Title: TGGT1_230850, Uncharacterized protein in Toxoplasma gondii

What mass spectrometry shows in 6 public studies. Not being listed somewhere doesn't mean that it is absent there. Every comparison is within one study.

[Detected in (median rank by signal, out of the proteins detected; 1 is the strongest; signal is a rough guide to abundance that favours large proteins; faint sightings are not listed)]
* tachyzoites  no. 640 of 4400 (3 studies, 620 to 790)
* cultured cells  no. 810 of 2600 (1 study)

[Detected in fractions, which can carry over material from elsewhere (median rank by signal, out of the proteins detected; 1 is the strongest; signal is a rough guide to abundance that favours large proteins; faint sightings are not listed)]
* tachyzoites, cytoskeleton  no. 120 of 980 (1 study)

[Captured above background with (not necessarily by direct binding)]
* streptavidin pull-downs of biotinylated proteins from Toxoplasma gondii RH tachyzoites; TgTEP-TurboID vs wild type, 30 min biotin: quantified only in TgTEP-TurboID 30 min (n=3)